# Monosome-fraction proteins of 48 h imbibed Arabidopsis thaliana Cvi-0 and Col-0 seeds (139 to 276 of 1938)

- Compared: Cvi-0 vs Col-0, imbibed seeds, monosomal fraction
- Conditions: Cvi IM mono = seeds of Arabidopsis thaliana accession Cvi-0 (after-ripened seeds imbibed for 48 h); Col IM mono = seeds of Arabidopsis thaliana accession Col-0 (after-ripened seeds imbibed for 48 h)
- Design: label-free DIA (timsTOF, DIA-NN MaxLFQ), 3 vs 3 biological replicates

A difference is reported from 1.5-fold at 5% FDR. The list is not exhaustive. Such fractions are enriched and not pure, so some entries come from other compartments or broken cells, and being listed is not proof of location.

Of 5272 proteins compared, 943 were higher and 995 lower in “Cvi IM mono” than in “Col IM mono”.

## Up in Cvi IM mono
- CYP705A4 (Cytochrome P450, family 705, subfamily A, polypeptide 4) [9.2x, 3/3 agree]
- At2g29300 (Tropinone reductase homolog At2g29300) [9.2x, 3/3 agree]
- At1g64065 (Late embryogenesis abundant protein At1g64065) [9.1x, 3/3 agree]
- AT4G12700.1 (At4g12700) [8.8x, 3/3 agree]
- CYP89A9 (Cytochrome P450 89A9) [8.8x, 3/3 agree]
- FAD-OXR (Berberine bridge enzyme-like 22) [8.7x, 3/3 agree]
- NADP-ME1 (NADP-dependent malic enzyme 1) [8.6x, 3/3 agree]
- SCPL17 (Serine carboxypeptidase-like 17) [8.6x, 3/3 agree]
- F17F16.3 (F17F16.3 protein) [8.5x, 3/3 agree]
- At5g08460 (GDSL esterase/lipase At5g08460) [8.5x, 3/3 agree]
- AIG2LA (AIG2-like protein A) [8.4x, 3/3 agree]
- AGD2 (Probable aldo-keto reductase 2) [8.4x, 3/3 agree]
- At1g30700 (Berberine bridge enzyme-like 8) [8.3x, 3/3 agree]
- At5g50170 (C2 and GRAM domain-containing protein At5g50170) [8.1x, 3/3 agree]
- PXG1 (Peroxygenase 1) [7.9x, 3/3 agree]
- At1g47980 (Desiccation-like protein) [7.8x, 3/3 agree]
- BGAL3 (Beta-galactosidase 3) [7.5x, 3/3 agree]
- SSL10 (Protein STRICTOSIDINE SYNTHASE-LIKE 10) [7.5x, 3/3 agree]
- MAB16.4 (Transmembrane protein) [7.4x, 3/3 agree]
- At3g05260 (Glucose and ribitol dehydrogenase homolog 2) [7.3x, 3/3 agree]
- At5g49555 (Pyridine nucleotide-disulfide oxidoreductase domain-containing protein 2) [7.3x, 3/3 agree]
- HSD6 (11-beta-hydroxysteroid dehydrogenase-like 6) [7.2x, 3/3 agree]
- PILS6 (Protein PIN-LIKES 6) [7.2x, 3/3 agree]
- PAO (Pheophorbide a oxygenase, chloroplastic) [7.2x, 3/3 agree]
- HIR2 (Hypersensitive-induced response protein 2) [7.1x, 3/3 agree]
- At4g01870 (TolB protein-like protein) [7.1x, 3/3 agree]
- PRCE3 (Transmembrane protein) [7.1x, 3/3 agree]
- FLA10 (Fasciclin-like arabinogalactan protein 10) [7x, 3/3 agree]
- HOP3 (Hsp70-Hsp90 organizing protein 3) [6.9x, 3/3 agree]
- PYD3 (Beta-ureidopropionase) [6.9x, 3/3 agree]
- HSD5 (11-beta-hydroxysteroid dehydrogenase-like 5) [6.9x, 3/3 agree]
- PTC52 (Protochlorophyllide-dependent translocon component 52, chloroplastic) [6.9x, 3/3 agree]
- F3H (Naringenin,2-oxoglutarate 3-dioxygenase) [6.7x, 3/3 agree]
- At4g25140 (Oleosin 18.5 kDa) [6.6x, 3/3 agree]
- TRE1 (Trehalase) [6.6x, 3/3 agree]
- PV42A (SNF1-related protein kinase regulatory subunit gamma-like PV42a) [6.5x, 3/3 agree]
- SSL9 (Protein STRICTOSIDINE SYNTHASE-LIKE 9) [6.5x, 3/3 agree]
- TIP3-2/TIP3-1 (Probable aquaporin TIP3-2) [6.3x, 3/3 agree]
- At3g48980 (O-glucosyltransferase rumi-like protein (DUF821)) [6.3x, 3/3 agree]
- PDIL1-1 (Protein disulfide isomerase-like 1-1) [6.2x, 3/3 agree]
- At3g19920 (BTB/POZ domain protein) [6.2x, 3/3 agree]
- SDT (Spermidine sinapoyl-CoA acyltransferase) [6.2x, 3/3 agree]
- SOX (Sulfite oxidase) [6.2x, 3/3 agree]
- At1g06550 (3-hydroxyisobutyryl-CoA hydrolase-like protein 5) [6.1x, 3/3 agree]
- FER2 (Ferritin-2, chloroplastic) [6.1x, 3/3 agree]
- CAR7 (Protein C2-DOMAIN ABA-RELATED 7) [6x, 3/3 agree]
- GDH1 (Glutamate dehydrogenase 1) [5.9x, 3/3 agree]
- At3g17520 (Late embryogenesis abundant protein (LEA) family protein) [5.9x, 3/3 agree]
- At4g14100 (Uncharacterized protein At4g14100) [5.9x, 3/3 agree]
- CRD (12S seed storage protein CRD) [5.9x, 3/3 agree]
- QRT3 (Polygalacturonase QRT3) [5.9x, 3/3 agree]
- LEA46 (Late embryogenesis abundant protein 46) [5.9x, 3/3 agree]
- dl3250c (AT4g14420/dl3250c) [5.8x, 3/3 agree]
- At4g33120 (At4g33120) [5.8x, 3/3 agree]
- At1g09580 (Transmembrane emp24 domain-containing protein p24delta3) [5.8x, 3/3 agree]
- MSD2 (Superoxide dismutase [Mn] 2, mitochondrial) [5.8x, 3/3 agree]
- At4g20820 (Berberine bridge enzyme-like 18) [5.8x, 3/3 agree]
- CLPB4 (Chaperone protein ClpB4, mitochondrial) [5.8x, 3/3 agree]
- MLP1 (At1g14950/F10B6_18) [5.8x, 3/3 agree]
- OBAP2A (Oil body-associated protein 2A) [5.8x, 3/3 agree]
- AT3G23760.1 (Transferring glycosyl group transferase) [5.7x, 3/3 agree]
- AAE13 (Malonate--CoA ligase) [5.7x, 3/3 agree]
- XERO2 (Dehydrin Xero 2) [5.7x, 3/3 agree]
- MLP3 (Major latex protein type3) [5.7x, 3/3 agree]
- At1g60690 (Probable aldo-keto reductase 3) [5.7x, 3/3 agree]
- MRO11.11 (At5g23850) [5.7x, 3/3 agree]
- CYP704A2 (At2g45510) [5.7x, 3/3 agree]
- LEA29 (Late embryogenesis abundant protein 29) [5.7x, 3/3 agree]
- ENODL3 (Early nodulin-like protein 3) [5.6x, 3/3 agree]

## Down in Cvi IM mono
- rpl2-A (Large ribosomal subunit protein uL2cz/uL2cy) [13x, 3/3 agree]
- rpoC1 (DNA-directed RNA polymerase subunit beta') [13x, 3/3 agree]
- At1g62020/At2g21390 (Coatomer subunit alpha-1) [13x, 3/3 agree]
- NSN1 (Guanine nucleotide-binding protein-like NSN1) [13x, 3/3 agree]
- RPS24A (Small ribosomal subunit protein eS24z) [13x, 3/3 agree]
- RPS11C (Small ribosomal subunit protein uS17x) [13x, 3/3 agree]
- RACK1B/RACK1C (Small ribosomal subunit protein RACK1y) [12x, 3/3 agree]
- At2g21390 (Coatomer subunit alpha-2) [12x, 3/3 agree]
- RPL35 (Large ribosomal subunit protein bL35c) [12x, 2/2 agree]
- CHLD (Magnesium-chelatase subunit ChlD, chloroplastic) [12x, 2/2 agree]
- At5g46580 (Pentatricopeptide repeat-containing protein At5g46580, chloroplastic) [12x, 3/3 agree]
- KOR (Endoglucanase 25) [12x, 3/3 agree]
- RPS13B (Small ribosomal subunit protein uS15y) [12x, 3/3 agree]
- At1g22410 (Phospho-2-dehydro-3-deoxyheptonate aldolase) [11x, 2/2 agree]
- RPS4B/RPS4A (Small ribosomal subunit protein eS4y) [11x, 3/3 agree]
- RPS24B (Small ribosomal subunit protein eS24y) [11x, 3/3 agree]
- RPS4 (Small ribosomal subunit protein uS4m) [11x, 2/2 agree]
- GFA2 (Chaperone protein dnaJ GFA2, mitochondrial) [11x, 3/3 agree]
- PMEI7 (Pectinesterase inhibitor 7) [11x, 2/2 agree]
- RPS11A (Small ribosomal subunit protein uS17z) [11x, 3/3 agree]
- At5g66470 (GTPase ERA-like, chloroplastic) [11x, 3/3 agree]
- AHASS2 (Acetolactate synthase small subunit 2, chloroplastic) [11x, 2/2 agree]
- PER71 (Peroxidase 71) [11x, 2/2 agree]
- NFD5 (Small ribosomal subunit protein mS77 (rPPR2)) [11x, 2/2 agree]
- RPS16-1 (Small ribosomal subunit protein bS16cy) [11x, 3/3 agree]
- RPL34B (Large ribosomal subunit protein eL34y) [11x, 3/3 agree]
- HAKAI (E3 ubiquitin-protein ligase HAKAI homolog) [11x, 3/3 agree]
- FHY3 (Protein FAR-RED ELONGATED HYPOCOTYL 3) [11x, 3/3 agree]
- SCPL48 (Serine carboxypeptidase-like 48) [11x, 3/3 agree]
- ENGB-2 (AT5g11480/F15N18_70) [11x, 2/2 agree]
- RNC1 (Ribonuclease III domain-containing protein RNC1, chloroplastic) [11x, 3/3 agree]
- RACK1C (Small ribosomal subunit protein RACK1x) [10x, 3/3 agree]
- DXR (1-deoxy-D-xylulose 5-phosphate reductoisomerase, chloroplastic) [10x, 3/3 agree]
- RPL18C (Large ribosomal subunit protein eL18x) [10x, 3/3 agree]
- RPL9D (Large ribosomal subunit protein uL6x) [10x, 3/3 agree]
- HTR4/At1g75600 (Histone H3.3) [10x, 3/3 agree]
- RPL34C (Large ribosomal subunit protein eL34x) [10x, 3/3 agree]
- RPL35C/RPL35A (Large ribosomal subunit protein uL29x) [10x, 3/3 agree]
- SCPL35 (Serine carboxypeptidase-like 35) [10x, 3/3 agree]
- XTH17/XTH19/XTH18 (Probable xyloglucan endotransglucosylase/hydrolase protein 17) [10x, 3/3 agree]
- DJA5 (AT4g39960/T5J17_130) [10x, 3/3 agree]
- ISE2 (DExH-box ATP-dependent RNA helicase DExH15 chloroplastic) [10x, 3/3 agree]
- PORB (Protochlorophyllide reductase B, chloroplastic) [10x, 2/2 agree]
- At4g01700 (At4g01700) [10x, 2/2 agree]
- MVP1 (Inactive GDSL esterase/lipase-like protein 25) [9.9x, 3/3 agree]
- RPL36C (Large ribosomal subunit protein eL36x) [9.9x, 3/3 agree]
- RPS10B (Small ribosomal subunit protein eS10y) [9.8x, 3/3 agree]
- At1g06380 (Ribosomal protein L1p/L10e family) [9.8x, 2/2 agree]
- RPS10C/RPS10A (Small ribosomal subunit protein eS10x) [9.7x, 3/3 agree]
- At3g59650 (Large ribosomal subunit protein mL43) [9.7x, 2/2 agree]
- RPS29A (Small ribosomal subunit protein uS14z/uS14y/uS14x) [9.6x, 2/2 agree]
- GLUTRBP (Glutamyl-tRNA reductase-binding protein, chloroplastic) [9.5x, 2/2 agree]
- RPS19B/RPS19A (Small ribosomal subunit protein eS19y) [9.5x, 3/3 agree]
- RH3 (DEAD-box ATP-dependent RNA helicase 3, chloroplastic) [9.5x, 3/3 agree]
- PES (Pescadillo homolog) [9.5x, 3/3 agree]
- RPL35D (Large ribosomal subunit protein uL29w) [9.4x, 3/3 agree]
- RPS1 (Small ribosomal subunit protein bS1c) [9.4x, 3/3 agree]
- GCP1 (Germination-specific cysteine protease 1) [9.3x, 2/2 agree]
- RPL36AA (Large ribosomal subunit protein eL42z/eL42y) [9.3x, 2/2 agree]
- At3g15980/At1g52360 (Coatomer subunit beta'-3) [9.3x, 3/3 agree]
- At4g17560 (Large ribosomal subunit protein bL19cz) [9.3x, 2/2 agree]
- BCA4 (Beta carbonic anhydrase 4) [9.2x, 2/2 agree]
- RPL6A (Large ribosomal subunit protein eL6z) [9.2x, 3/3 agree]
- At1g29320 (Transducin/WD40 repeat-like superfamily protein) [9.2x, 3/3 agree]
- JAR1 (Jasmonoyl--L-amino acid synthetase JAR1) [9.1x, 2/2 agree]
- VTE4 (Tocopherol O-methyltransferase, chloroplastic) [9.1x, 3/3 agree]
- BFRUCT3 (Acid beta-fructofuranosidase 3, vacuolar) [9x, 3/3 agree]
- PSRP5 (Large ribosomal subunit protein cL37) [9x, 3/3 agree]
- RPL27 (Large ribosomal subunit protein bL27c) [8.9x, 3/3 agree]